**Proteome of human kidney allograft glomeruli from normoglycaemic recipients one year after transplantation [1-395 of 791]**

Glomeruli were laser-microdissected from formalin-fixed, paraffin-embedded protocol biopsies taken one year after kidney transplantation. The biopsies came from recipients who stayed normoglycaemic and looked histologically normal. The recipients were treated with tacrolimus and corticosteroids, both of which can raise blood glucose. The material serves as a reference for glomeruli from transplant recipients who developed diabetes after transplantation or already had type 2 diabetes.

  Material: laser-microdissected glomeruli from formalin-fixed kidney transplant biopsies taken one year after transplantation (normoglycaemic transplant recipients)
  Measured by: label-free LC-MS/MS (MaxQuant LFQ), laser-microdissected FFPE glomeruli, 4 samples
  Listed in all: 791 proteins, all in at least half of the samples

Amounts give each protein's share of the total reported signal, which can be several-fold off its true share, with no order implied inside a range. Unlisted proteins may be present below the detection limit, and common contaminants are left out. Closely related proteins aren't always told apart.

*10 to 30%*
Gene	Accession
ACTG1	P63261

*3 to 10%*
Gene	Accession
H2BC4/H2BC14/H2BC21/…	P62807
H4C1	P62805
HBA1	P69905
VIM	P08670

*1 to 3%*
Gene	Accession
ACTN4	O43707
ANXA2/ANXA2P2	P07355
COL4A3	Q01955
FLNA	P21333
HBB	P68871
LAMB2	P55268
LMNA	P02545
MYH9	P35579
NHERF2	Q15599
PDLIM2	Q96JY6
TLN1	Q9Y490

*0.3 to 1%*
Gene name	Accession
ACTB	P60709
AGRN	O00468
COL4A2	P08572
COL4A4	P53420
COL6A3	P12111
CSRP1	P21291
H1-4	P10412
H2AC14/H2AC12/H2AJ/…	Q99878
H3C15/H3-3A/H3C1/…	Q71DI3
HNRNPC	P07910
HSPB1	P04792
HSPG2	P98160
ITGB1	P05556
LAMA5	O15230
LAMC1	P11047
MAP4	P27816
MYO1C	O00159
NEBL	O76041
NES	P48681
NID1	P14543
PLEC	Q15149
PPIA	P62937
S100A6	P06703
SPTAN1	Q13813
SPTBN1	Q01082
SYNPO	Q8N3V7
TAGLN2	P37802
TPM3	P06753
TPM4	P67936
TUBA1B/TUBA1A/TUBA1C/…	P68363
VCL	P18206
YWHAE	P62258
YWHAG	P61981
YWHAH	Q04917
YWHAZ	P63104

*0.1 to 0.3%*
Gene	Protein id
A2M	P01023
AHNAK	Q09666
AKR1A1	P14550
ALDOA	P04075
ALDOB	P05062
ANXA1	P04083
ANXA5	P08758
APCS	P02743
APOE	P02649
ASS1	P00966
ATP1A1	P05023
ATP5F1A	P25705
ATP5F1B	P06576
BCAM	P50895
C3	P01024
CALD1	Q05682
CAP1	Q01518
CAPZA2	P47755
CAT	P04040
CFL1	P23528
CLIC1	O00299
CLTC	Q00610
COL18A1	P39060
CRIP2	P52943
DPYSL2	Q16555
DYNC1H1	Q14204
EEF1A1/EEF1A1P5	P68104
EHD3	Q9NZN3
EZR	P15311
FBN1	P35555
FBP1	P09467
FN1	P02751
FTH1	P02794
GAPDH	P04406
GSN	P06396
H1-0	P07305
H1-2	P16403
HNRNPA2B1	P22626
HNRNPM	P52272
HSP90B1	P14625
HSPA1B/HSPA1A	P0DMV9
HSPA8	P11142
HSPD1	P10809
IGHA1	P01876
IGHG1	P0DOX5
IGHG3	P01860
ITGA3	P26006
LASP1	Q14847
LDHA	P00338
LDHB	P07195
LPP	Q93052
MDH2	P40926
MME	P08473
MSN	P26038
MYL6/MYL6B	P60660
MYO1D	O94832
NHERF1	O14745
PARVA	Q9NVD7
PDIA3	P30101
PEBP1	P30086
PFKL	P17858
PGK1	P00558
PKM	P14618
PODXL	O00592
PRDX2	P32119
QDPR	P09417
SEPTIN11	Q9NVA2
SNX3	O60493
TAGLN	Q01995
TF	P02787
TJP1	Q07157
TNS1	Q9HBL0
TPI1	P60174
TUBB	P07437
TUBB4B/TUBB4A/TUBB3	P68371
UBA52/RPS27A/UBB/…	P62987
UBE2V1	Q13404
VAT1	Q99536
VCP	P55072
YWHAQ	P27348
ZNF185	O15231

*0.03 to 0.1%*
Gene name	Protein id
ACO2	Q99798
ACTG2/ACTC1/ACTA2/…	P63267
ACTR3	P61158
ACY1	Q03154
ADD1	P35611
AIF1	P55008
ALDH4A1	P30038
ALDH7A1	P49419
ALDH9A1	P49189
ANXA11	P50995
ANXA4	P09525
APRT	P07741
ARPC4	P59998
ATP5ME	P56385
ATP6V1A	P38606
ATP6V1E1	P36543
BHMT	Q93088
BST2	Q10589
C4A/C4B	P0C0L4
CA2	P00918
CAPN1	P07384
CAPN2	P17655
CAPZA1	P52907
CAPZB	P47756
CAST	P20810
CD151	P48509
CD2AP	Q9Y5K6
CD34	P28906
CD59	P13987
CDC42	P60953
CFH	P08603
CFHR1	Q03591
CLU	P10909
CNDP2	Q96KP4
CNN3	Q15417
COL4A1	P02462
COL4A5	P29400
COL6A1	P12109
COL6A2	P12110
COTL1	Q14019
CPT1A	P50416
CR1	P17927
CRB2	Q5IJ48
CRYZ	Q08257
DBNL	Q9UJU6
DDAH1	O94760
DDN	O94850
DDX17	Q92841
DHX9	Q08211
DNM2	P50570
DPYSL3	Q14195
DSTN	P60981
EEF2	P13639
EFHD1	Q9BUP0
EFHD2	Q96C19
EHD4	Q9H223
EIF4A3	P38919
EMD	P50402
ENO1	P06733
ENPEP	Q07075
EPN1/EPN3	Q9Y6I3
ESD	P10768
ESYT1	Q9BSJ8
FABP5	Q01469
FARP1	Q9Y4F1
FBLN1	P23142
FERMT2	Q96AC1
FGA	P02671
FGB	P02675
FGG	P02679
FTCD	O95954
FYN	P06241
GDI1	P31150
GDI2	P50395
GLRX	P35754
GLUD1/GLUD2	P00367
GNAI2/GNAI1	P04899
GNAS/GNAT1/GNAT2/…	P63092
H1-10	Q92522
H2BC12/H2BC12L/H2BC11	O60814
HBD	P02042
HLA-B	P01889
HLA-DRB1	P01911
HNRNPA1	P09651
HNRNPH1	P31943
HNRNPK	P61978
HNRNPR/SYNCRIP	O43390
HNRNPU	Q00839
HP	P00738
HP1BP3	Q5SSJ5
HSP90AB1	P08238
HSPA5	P11021
HSPA9	P38646
ICAM1	P05362
IGHG2/IGHG4	P01859
IGLC3/IGLC2/IGLC1/…	P0DOY3
ILK	Q13418
IQGAP2	Q13576
ITGA1	P56199
KHDRBS1	Q07666
KIRREL1	Q96J84
LAMP1	P11279
LIMS2	Q7Z4I7
LMNB2	Q03252
LYZ	P61626
MACF1	Q9UPN3
MAGI2	Q86UL8
MAPK1	P28482
MAPK3	P27361
MATR3	P43243
MDH1	P40925
MIF	P14174
MYL12A/MYL12B	P19105
MYLK	Q15746
NPHS2	Q9NP85
NPNT	Q6UXI9
NSD1	Q96L73
PAH	P00439
PALLD	Q8WX93
PARD3B	Q8TEW8
PCBP1	Q15365
PDLIM1	O00151
PDLIM5	Q96HC4
PDLIM7	Q9NR12
PGAM1/PGAM2	P18669
PHB1	P35232
PLCG2	P16885
PLS3	P13797
PPP2R1A	P30153
PRDX6	P30041
PRKCSH	P14314
PTMA	P06454
RAC1	P63000
RDX	P35241
RPL12	P30050
RPL7	P18124
RPS2	P15880
RPSA	P08865
RRAS	P10301
SCAMP3	O14828
SEPTIN7	Q16181
SEPTIN9	Q9UHD8
SFN	P31947
SFPQ	P23246
SHMT1	P34896
SLC25A3	Q00325
SNRPD2	P62316
SNX12	Q9UMY4
SORBS3	O60504
SQOR	Q9Y6N5
STOM	P27105
STXBP1	P61764
STXBP3	O00186
TGM2	P21980
TKFC	Q3LXA3
TKT	P29401
TMEM109	Q9BVC6
TMEM245	Q9H330
TNS2	Q63HR2
TNS3	Q68CZ2
TPM1	P09493
TPPP3	Q9BW30
TRIM28	Q13263
TUFM	P49411
UBA1	P22314
UTRN	P46939
VAMP2	P63027
VAMP3	Q15836
VAMP5	O95183
VDAC2	P45880
VTN	P04004
YWHAB	P31946
ZYX	Q15942

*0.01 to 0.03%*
Gene	Accession
ACSM2B	Q68CK6
ACTN1	P12814
AP2A1	O95782
APEH	P13798
APOB	P04114
APOH	P02749
ARFIP1	P53367
ATP6V1G2/ATP6V1G1	O95670
CBR1	P16152
CBX3	Q13185
CCT8	P50990
CMPK2	Q5EBM0
COPG1	Q9Y678
CTNNA1	P35221
CYFIP1	Q7L576
DBI	P07108
DCTN2	Q13561
DPYS	Q14117
DSP	P15924
EIF4A2/EIF4A1	Q14240
EMCN	Q9ULC0
F9	P00740
FARSA	Q9Y285
FHL2	Q14192
FLII	Q13045
FLNB	O75369
GAS2	O43903
GCN1	Q92616
GNB1	P62873
GRB2	P62993
GSR	P00390
GSTO1	P78417
GSTP1	P09211
H1-5	P16401
HMGN4	O00479
IGKC	P01834
KANK2	Q63ZY3
KHSRP	Q92945
LMAN1	P49257
LMO7	Q8WWI1
MAOA/MAOB	P21397
MAP6	Q96JE9
MAPK15	Q8TD08
MAPRE1	Q15691
MVP	Q14764
MYH10	P35580
NAPRT	Q6XQN6
NDUFA2	O43678
NUMA1	Q14980
PAICS	P22234
PBLD	P30039
PCK2	Q16822
PDIA6	Q15084
PECAM1	P16284
PGD	P52209
PHGDH	O43175
PLPP3	O14495
PPP1R12A	O14974
PSMA1	P25786
PSMD2	Q13200
PTMS	P20962
PYGB	P11216
QPRT	Q15274
RAB5C	P51148
RNPEP	Q9H4A4
RPL13	P26373
RPL22	P35268
RPL31	P62899
RPL4	P36578
RPL8	P62917
RPN1	P04843
RPS11	P62280
RPS14	P62263
RPS3A	P61247
RRBP1	Q9P2E9
SDHA	P31040
SEC22B	O75396
SEPTIN2	Q15019
SEPTIN8	Q92599
SERPINB1	P30740
SLC17A3	O00476
SND1	Q7KZF4
SNX2	O60749
SRSF6/SRSF5/SRSF4	Q13247
STX7	O15400
TUBB2A/TUBB2B	Q13885
TWF1	Q12792
VWA1	Q6PCB0
WARS1	P23381
WDR1	O75083

Components of the glomerular basement membrane rank high: collagen IV alpha-3 and alpha-4 chains, laminin beta-2 and alpha-5, perlecan (HSPG2), agrin and nidogen-1. So do podocyte proteins such as alpha-actinin-4, synaptopodin, NHERF2 and nestin. Haemoglobin alpha and beta chains are prominent because the capillary loops hold blood.